# Ribosomal protein RPP1 (TGGT1_260260) in Toxoplasma gondii

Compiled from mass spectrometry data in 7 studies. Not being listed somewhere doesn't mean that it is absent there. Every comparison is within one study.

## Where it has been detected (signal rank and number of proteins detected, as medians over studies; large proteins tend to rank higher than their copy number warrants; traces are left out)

- tachyzoites — no. 320 of 4400 (3 studies, 210 to 390)
- cultured cells — no. 250 of 2600 (1 study)

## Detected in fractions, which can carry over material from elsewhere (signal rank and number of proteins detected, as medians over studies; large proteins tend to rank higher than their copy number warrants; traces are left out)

- tachyzoites, vesicle-depleted supernatant — no. 54 of 510 (1 study)
- tachyzoites, secreted proteins — no. 64 of 610 (1 study)
- tachyzoites, cytoskeleton — no. 100 of 980 (1 study)

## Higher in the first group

- cultured human cells; Toxoplasma gondii infection vs uninfected: quantified only in infected (n=6)